I79_002071, Solute carrier family 2, facilitated glucose transporter member 9, Cricetulus griseus

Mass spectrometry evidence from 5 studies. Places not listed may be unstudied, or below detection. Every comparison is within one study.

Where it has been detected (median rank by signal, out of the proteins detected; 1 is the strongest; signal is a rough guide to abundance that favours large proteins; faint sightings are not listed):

* CHO-K1 cells: no. 330 of 4400 (3 studies, 300 to 450)
* CHO-K1GS cells: no. 800 of 4700 (1 study)

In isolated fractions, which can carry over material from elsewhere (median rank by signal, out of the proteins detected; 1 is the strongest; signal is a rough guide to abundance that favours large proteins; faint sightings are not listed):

* CHO cells, culture medium: no. 130 of 1400 (1 study)
* CHO cells, subcellular fractions pooled: no. 500 of 4600 (1 study)